**ESCRT-II complex subunit VPS25 (LOC100803388) in Glycine max [I1L524]**

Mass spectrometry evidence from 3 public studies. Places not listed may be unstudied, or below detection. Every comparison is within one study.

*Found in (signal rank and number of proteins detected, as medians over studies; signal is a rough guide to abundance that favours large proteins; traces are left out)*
• leaf: rank 1800 of 7200 (1 study)
• alternative protein food: rank 2700 of 4300 (1 study)
• root: rank 3300 of 5500 (1 study)